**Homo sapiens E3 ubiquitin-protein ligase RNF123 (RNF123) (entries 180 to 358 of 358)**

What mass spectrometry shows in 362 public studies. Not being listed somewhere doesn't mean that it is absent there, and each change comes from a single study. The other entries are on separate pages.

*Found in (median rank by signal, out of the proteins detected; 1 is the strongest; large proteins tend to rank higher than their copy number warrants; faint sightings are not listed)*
  GAMG cells  #4100 of 7000 (2 studies, 4000 to 4200)
  iPSC-derived retinal pigment epithelium  #4300 of 7600 (1 study)
  HL-60 cells  #3700 of 5800 (2 studies, 3600 to 3900)
  22Rv1 cells  #4100 of 7000 (2 studies)
  MDA-MB-231 cells  #4100 of 6800 (8 studies, middle half 3300 to 4800)
  OCI-AML3 cells  #3900 of 6000 (1 study)
  A549 cells  #4500 of 8200 (5 studies, 3300 to 5000)
  iPSC-derived microglia  #4100 of 6700 (2 studies, 3900 to 4300)
  ovarian tumor  #4700 of 8900 (1 study)
  Mono-Mac-6 cells  #3900 of 6000 (1 study)
  LPS141 cells  #4500 of 8200 (1 study)
  NCI-H2030 cells  #4400 of 7900 (1 study)
  iPSC-derived macrophages  #4800 of 9100 (1 study)
  lymphoma cell lines  #4800 of 9100 (1 study)
  mesenchymal stem cells  #4400 of 7500 (1 study)
  cultured cancer cells  #4600 of 8300 (1 study)
  induced neurons  #4400 of 7600 (3 studies, 4100 to 4800)
  RC-K8 cells  #4500 of 7800 (1 study)
  LM2 cells  #4400 of 7400 (1 study)
  OCI-AML5 cells  #3900 of 5900 (1 study)
  cerebral organoids  #4400 of 7700 (2 studies, 4000 to 4800)
  cortical organoids  #4000 of 6100 (1 study)
  liver sinusoidal endothelial cells  #4200 of 6800 (1 study)
  ME-1 cells  #3900 of 5800 (1 study)
  BT-549 cells  #4300 of 7200 (2 studies, 4300 to 4400)
  WM239A cells  #4400 of 7200 (1 study)
  MV4-11 cells  #4400 of 7400 (3 studies, 3900 to 5000)
  HepG2 cells  #4600 of 7800 (5 studies, 3400 to 4800)
  U1 cells (Homo sapiens with Human immunodeficiency virus 1)  #4200 of 6400 (1 study)
  PC-3 cells  #4500 of 7500 (3 studies, 3900 to 4700)
  Huh7 cells (Homo sapiens with MERS coronavirus)  #4300 of 6900 (1 study)
  SEM cells  #4700 of 8100 (1 study)
  PLB-985 cells  #4000 of 5900 (1 study)
  valve interstitial cells  #4600 of 7600 (1 study)
  SUM159PT cells  #4200 of 6400 (1 study)
  lentoid bodies  #4900 of 8700 (1 study)
  glioma stem cells  #4900 of 8500 (2 studies, 3500 to 6300)
  pancreatic neuroendocrine neoplasm  #4400 of 7000 (1 study)
  fibroblasts (Homo sapiens with Murine respirovirus)  #4600 of 7300 (1 study)
  pancreatic tumor  #4800 of 8200 (2 studies, 4700 to 5000)
  RKO cells  #4600 of 7300 (3 studies, 4200 to 4800)
  fibroblasts  #4600 of 7300 (1 study)
  microglia  #4600 of 7200 (1 study)
  SNU-C5 cells  #4800 of 8000 (1 study)
  T47D cells  #4500 of 6900 (1 study)
  DLD-1 cells  #5200 of 9300 (2 studies)
  MCF-7 cells  #4800 of 7800 (9 studies, middle half 4600 to 4900)
  MFM223 and MDA-MB-231 cells  #4500 of 6900 (1 study)
  glioblastoma cells  #4600 of 7200 (3 studies, 4200 to 4900)
  LNCaP AI cells  #4500 of 6700 (1 study)
  SNU-C5 cells (Homo sapiens with Escherichia coli)  #5200 of 9100 (1 study)
  hESC-derived organoids  #4600 of 7200 (1 study)
  LS1034 cells  #4900 of 7900 (1 study)
  blood outgrowth endothelial cells  #5000 of 8300 (1 study)
  A549-hACE2 cells  #4500 of 6700 (1 study)
  HT-29 cells  #5300 of 9100 (3 studies, 4400 to 5500)
  iPSC-derived cardiomyocytes  #5100 of 8600 (2 studies, 3300 to 7000)
  pericytes  #4500 of 6500 (1 study)
  hippocampal graft (Homo sapiens with Mus musculus)  #4800 of 7600 (1 study)
  liver endothelial cells  #5100 of 8400 (1 study)
  prostate cancer organoids  #4700 of 7100 (1 study)
  liver metastasis  #4700 of 7000 (1 study)
  foreskin fibroblasts  #4800 of 7200 (1 study)
  kidney endothelial cells  #5200 of 8500 (1 study)
  lung endothelial cells  #5200 of 8500 (1 study)
  A549-hACE2 cells (Homo sapiens with Severe acute respiratory syndrome coronavirus 2)  #4600 of 6700 (1 study)
  giant cell tumor of bone cells  #4700 of 7000 (1 study)
  CD34+ hematopoietic stem/progenitor cells  #4700 of 7000 (1 study)
  MEG-01 cells  #4800 of 7300 (2 studies, 4700 to 4900)
  HT-1080 cells  #5200 of 8500 (2 studies, 5000 to 5400)
  1BR3-hTERT cells  #4900 of 7400 (1 study)
  cardiac organoids  #4600 of 6600 (1 study)
  HUVEC  #5400 of 8900 (2 studies, 5300 to 5400)
  A431 cells  #5100 of 7900 (1 study)
  HAP1 cells  #4900 of 7200 (3 studies, 4500 to 5400)
  SK-N-BE(2) cells  #5000 of 7600 (1 study)
  293T cells (Homo sapiens with Severe acute respiratory syndrome coronavirus 2)  #5000 of 7600 (1 study)
  BT-20 cells  #5200 of 8100 (1 study)
  embryonic stem cells  #5600 of 9300 (2 studies, 5000 to 6200)
  HaCaT cells  #5500 of 9000 (2 studies, 5200 to 5800)
  293T cells  #5100 of 7600 (1 study)
  prostate cancer cells  #5700 of 9600 (1 study)
  NCI-H660 cells  #5700 of 9500 (1 study)
  urothelial cells (Homo sapiens with BK polyomavirus)  #5100 of 7500 (1 study)
  MCF10A cells  #5000 of 7300 (3 studies, 4200 to 5100)
  colorectal tumor  #5900 of 10000 (1 study)
  brain endothelial cells  #5400 of 8500 (1 study)
  cardiac endothelial cells  #5400 of 8400 (1 study)
  induced pluripotent stem cells  #5300 of 7800 (6 studies, 4500 to 6500)
  aortic endothelial cells  #5600 of 8600 (1 study)
  iPSC-derived dopaminergic neurons  #5700 of 8800 (1 study)
  Flp-In T-REx 293 cells  #5700 of 8300 (1 study)
  endothelial colony forming cells  #5800 of 8300 (1 study)
  T-REx-293 cells  #6200 of 8900 (1 study)

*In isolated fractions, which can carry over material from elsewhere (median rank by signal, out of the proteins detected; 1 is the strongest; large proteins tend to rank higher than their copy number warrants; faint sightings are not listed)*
  SUM159PT cells, lipid droplets  #93 of 620 (1 study)
  red blood cells, membranes  #300 of 1100 (1 study)
  RT4 cells, amyloid fraction  #370 of 1300 (1 study)
  breast adipose tissue, extracellular vesicles  #660 of 2300 (1 study)
  cerebral cortex, synaptoneurosomes  #1400 of 5400 (1 study)

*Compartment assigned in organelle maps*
  cytosol  HEK293 cells, SGBS preadipocytes

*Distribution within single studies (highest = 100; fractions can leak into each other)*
  thyroid cancer cells 100, central nervous system cancer cell lines 71, haematopoietic and lymphoid cancer cell lines 70, skin cancer cell lines 69, down to upper aerodigestive tract cancer cell lines 35
  HCC1419 cells 100, T47D cells 74, BT-20 cells 64, MCF7 cells 61, down to CAL-51 cells 48
  SD-1 cells 100, SET-2 cells 93, NB4 cells 70, MM1 cells 61, down to U-937 cells 35
  COR-L24 cells 100, TT cells 11, KYSE-270 cells 3
  K562 cells 100, SK-MEL-2 cells 91, Jurkat cells 73, NCI-H1975 cells 67, down to A431 cells 37
  red blood cells 100, reticulocytes 89, bone marrow reticulocytes 48

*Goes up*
  human 22Rv1 prostate cancer cells vs human RWPE-1 benign prostate epithelial cells | 22Rv1 prostate cancer cells vs benign RWPE-1 cells, both in MEM | 2-fold (n=3)
  human Calu-3 cells | SARS-CoV-2 infection (24 h) vs mock | 1.3-fold (n=3)
  embryoid bodies differentiated from human HS980 embryonic stem cells vs human HS980 embryonic stem cells | embryoid body differentiation vs undifferentiated stem cells | 1.4-fold (n=3)
  FACS-sorted erythroid cells from in vitro differentiation of human CD34+ hematopoietic stem and progenitor cells | polychromatophilic stage vs late basophilic stage | 2-fold (n=4)
  CD34-positive hematopoietic stem cells from mobilized peripheral blood of healthy donors, expanded in vitro | 14 days on 2D polystyrene vs day 0 | 1.5-fold (n=4)
  CD34-positive hematopoietic stem cells from mobilized peripheral blood of healthy donors, expanded in vitro | 14 days on 3D PDMS scaffolds vs day 0 | 1.6-fold (n=4)
  human hematopoietic stem cells cultured ex vivo | day 11 vs day 7 of culture | quantified only in Day 11 (n=4)
  human imBMEP-A immortalized bone marrow erythroid progenitor cells | day 7 vs day 0 of differentiation | 2.8-fold (n=8)
  human hiPSC-derived Ngn2-induced neurons vs human hiPSCs | Ngn2-induced neurons (18 days) vs hiPSCs | 6.8-fold (n=2)
  H9 human embryonic stem cells differentiating into induced neurons by NGN2 induction | day 2 vs day 0 of neuronal differentiation | 1.6-fold (n=2)
  H9 human embryonic stem cells differentiating into induced neurons by NGN2 induction | day 4 vs day 0 of neuronal differentiation | 1.8-fold (n=2)
  H9 human embryonic stem cells differentiating into induced neurons by NGN2 induction | day 6 vs day 0 of neuronal differentiation | 1.9-fold (n=2)
  H9 human embryonic stem cells differentiating into induced neurons by NGN2 induction | day 8 vs day 0 of neuronal differentiation | 2.1-fold (n=2); this study has 2 more such comparisons
  human iPSC-derived cells carrying doxycycline-inducible NGN2, cultured feeder-free | day 7 of neuronal induction vs undifferentiated iPSCs | 2.5-fold (n=3)
  human iPSC-derived cells carrying doxycycline-inducible NGN2, cultured feeder-free | day 14 of neuronal induction vs undifferentiated iPSCs | 2.5-fold (n=3)
  human induced pluripotent stem cells differentiated into keratinocytes in culture | day 17 of differentiation vs day 0 | 1.7-fold (n=5)
  human KOLF2.1J iPSCs differentiated into neurons in culture | day 7 of neuronal differentiation vs undifferentiated iPSCs | 1.5-fold (n=5)
  human KOLF2.1J iPSCs differentiated into neurons in culture | day 10 of neuronal differentiation vs undifferentiated iPSCs | 1.7-fold (n=5)
  human KOLF2.1J iPSCs differentiated into neurons in culture | day 14 of neuronal differentiation vs undifferentiated iPSCs | 1.9-fold (n=5)
  human KOLF2.1J iPSCs differentiated into neurons in culture | day 21 of neuronal differentiation vs undifferentiated iPSCs | 2.1-fold (n=5)
  human KOLF2.1J iPSCs differentiated into neurons in culture | day 28 of neuronal differentiation vs undifferentiated iPSCs | 3-fold (n=5)
  immortalized human KM155C25 skeletal muscle satellite cells | differentiation day 3 (72 h) vs proliferating myoblasts (day -1) | 1.3-fold (n=3)
  immortalized human KM155C25 skeletal muscle satellite cells | differentiation day 4 (96 h) vs proliferating myoblasts (day -1) | 1.4-fold (n=3)
  extracellular vesicles secreted by human MOLM-14 acute myeloid leukemia cells | 100 nM crenolanib vs DMSO control | 1.3-fold (n=3)
  primary human myotubes differentiated in culture from skeletal muscle myoblasts in serum-free medium | IGF1 supplementation vs none, day 5 of differentiation | 1.8-fold (n=4)
  primary human myotubes differentiated in culture from skeletal muscle myoblasts in serum-free medium | day 10 vs day 1 of differentiation, with IGF1 | 1.6-fold (n=4)
  human PC3 prostate cancer cells vs human RWPE-1 benign prostate epithelial cells | PC3 prostate cancer cells vs benign RWPE-1 cells, both in MEM | 1.9-fold (n=3)
  human ReNcell neural stem cells differentiated into neurons | day 8 vs day 0 of neuronal induction, 2D culture | 1.4-fold (n=2)
  human ReNcell neural stem cells differentiated into neurons | day 18 vs day 0 of neuronal induction, 2D culture | 1.3-fold (n=2)
  human SH-SY5Y neuroblastoma cells | differentiated vs undifferentiated, wild type | 1.7-fold (n=3)
  full-thickness skin biopsies from leg wounds of healthy older adults | 2 days after wounding vs 1 day after wounding | 2.3-fold (n=14)
  full-thickness skin biopsies from leg wounds of healthy older adults | 7 days after wounding vs 1 day after wounding | 1.9-fold (n=14)
  human naive pluripotent stem cells differentiated in 2D culture toward trophectoderm | 2% DMSO vs N2B27 medium without DMSO | 1.7-fold
  human U251 glioblastoma cells | 10 µM ALGERNON (72 h) vs untreated | 1.6-fold (n=3)
  tissue-engineered human veins | reconditioning with whole blood vs decellularized | 1.7-fold (n=15)

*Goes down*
  primary B cells isolated from human peripheral blood and cultured | EBV infection (4 days) vs uninfected | 1.3-fold (n=3)
  primary B cells isolated from human peripheral blood and cultured | EBV infection (7 days) vs uninfected | 1.4-fold (n=3)
  human bone marrow reticulocytes vs human circulating reticulocytes isolated from peripheral blood | bone marrow (immature) reticulocytes vs circulating reticulocytes | 1.9-fold (n=4)
  surgically resected breast tissue from patients with triple-negative breast cancer | triple-negative breast tumor vs matched adjacent non-tumor tissue | 2.3-fold (n=9)
  human Caco-2 cells | TNFa-mix vs untreated | 2.5-fold (n=6)
  human HCT-116 colon cancer cells | CB039 (24 h) vs DMSO | 1.6-fold (n=4)
  urea-soluble insoluble fraction of human HEK293 cells transfected with huntingtin exon 1 constructs | Httex1 72Q-GFP vs GFP alone | 3.3-fold (n=3)
  proliferative early-passage human IMR90 lung fibroblasts | DMAG-17 (3 days) vs untreated | 1.6-fold (n=3)
  human induced pluripotent stem cells 201B7 vs human dermal fibroblasts HDF1388 in culture | iPSC 201B7 vs parental dermal fibroblasts | 1.5-fold (n=3)
  human Ff-I01 iPSCs differentiated into hepatocyte-like cells in 2D culture | day 4 of differentiation vs day 0 iPSCs | 1.6-fold (n=2)
  human Ff-I01 iPSCs differentiated into hepatocyte-like cells in 2D culture | day 7 of differentiation vs day 0 iPSCs | 2.4-fold (n=3)
  human Ff-I01 iPSCs differentiated into hepatocyte-like cells in 2D culture | day 9 of differentiation vs day 0 iPSCs | 1.9-fold (n=3)
  human Ff-I01 iPSCs differentiated into hepatocyte-like cells in 2D culture | day 11 of differentiation vs day 0 iPSCs | 1.9-fold (n=3); this study has 2 more such comparisons
  lung tissue of non-small cell lung cancer patients | lung tumor vs normal tumor-adjacent tissue | 1.6-fold (n=25)
  human MHH-ES-1 Ewing sarcoma cells with doxycycline-inducible EWSR1-FLI1 shRNA | doxycycline-induced EWSR1-FLI1 knockdown vs untreated | 1.9-fold (n=3)
  human PSN1 pancreatic cancer cells | JNJ-64619178 plus indisulam (96 h) vs DMSO | 1.5-fold (n=8)

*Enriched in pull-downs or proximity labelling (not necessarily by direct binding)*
  streptavidin pull-downs of biotinylated ubiquitin probes from human cell lysate | Ub-ADPr probe pull-down vs Ub75 control probe, without H2O2 | quantified only in Ub-ADPr no H2O2 (n=3)
  Strep affinity pull-downs from human HEK293T cells | TwinStrep-AMPK alpha1 pull-down vs vector control pull-down | 3.8-fold (n=3)
  RNA-binding protein pull-downs from human Jurkat T cells co-incubated with EVs from RBE cells | EV RNA-tagged pull-down vs control, 5 h co-incubation | quantified only in EV RNA 5 h (n=3)
  anti-FLAG pull-downs from human SW480 colon cancer cells | Flag-Tet2CD pull-down vs empty vector pull-down | quantified only in SW480 Tet2CD (n=3, technical repeats)
  anti-FLAG pull-downs from human SW620 colon cancer cells | Flag-Tet2CD pull-down vs empty vector pull-down | quantified only in SW620 Tet2CD (n=3, technical repeats)

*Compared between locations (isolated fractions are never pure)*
  Homo sapiens | primary adipocytes vs stromal vascular fraction | 2.2-fold lower (n=7)
  Homo sapiens CD4+ T cells | nucleus vs cytosol, resting cells | 6.3-fold lower (n=3)
  Homo sapiens CD4+ T cells | membrane/organelle fraction vs cytosol, resting cells | 3.3-fold lower (n=3)
  Homo sapiens foreskin fibroblasts | nuclear vs cytoplasmic fraction, mock-infected | 2-fold lower (n=3)
  human HEK293T cells expressing cleavable epitope-tagged REEP5 | microsomes vs cell lysate | 1.4-fold lower (n=3)
  sorted cells of the IDH1-mutant astrocytoma-derived line LGG275 after growth factor withdrawal | CD44-negative GLAST-negative oligodendrocyte-like cells vs CD44-positive GLAST-positive astrocyte-like cells | 1.9-fold higher (n=3)

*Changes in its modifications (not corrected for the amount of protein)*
  S14 phosphorylation (Q5XPI4): human skin-derived mast cells cultured from skin | SCF (8 min) vs untreated | 3.3-fold higher (n=3)
  S675 phosphorylation (Q5XPI4): human HaCaT cells | 10% serum (10 min) vs untreated | 1.8-fold lower (n=4)
  S675 phosphorylation (Q5XPI4): human OVCAR-8 ovarian cancer cells | brigatinib (2.5 µM, 24 h) vs untreated | 1.8-fold higher (n=3)
  S675 phosphorylation (Q5XPI4): human skin-derived mast cells cultured from skin | SCF (8 min) vs untreated | 2-fold lower (n=3)
  S675 phosphorylation (Q5XPI4): human skin-derived mast cells cultured from skin | SCF (30 min) vs untreated | 1.6-fold lower (n=3)
  S675 phosphorylation (Q5XPI4): human skin-derived mast cells cultured from foreskin tissue | SCF (8 min) vs untreated | 2-fold lower (n=3)
  S675 phosphorylation (Q5XPI4): human skin-derived mast cells cultured from foreskin tissue | SCF (30 min) vs untreated | 1.6-fold lower (n=3)
  S700 phosphorylation (Q5XPI4): human BL-2 Burkitt lymphoma cells | 30 min anti-IgM stimulation vs unstimulated, both with DMSO solvent | 1.8-fold higher (n=2)
  S711 phosphorylation (Q5XPI4): human BL-2 Burkitt lymphoma cells | 30 min anti-IgM stimulation vs unstimulated, both with DMSO solvent | 2.7-fold higher (n=2)
  S711 phosphorylation (Q5XPI4): human RPE1 epithelial cells | DYRK1B-SFB overexpression (doxycycline, 36 h) vs DYRK1B control line | 1.5-fold higher (n=2)
  S9 phosphorylation (Q5XPI4): human BL-2 Burkitt lymphoma cells | 30 min anti-IgM stimulation vs unstimulated, both with DMSO solvent | 1.7-fold higher (n=2)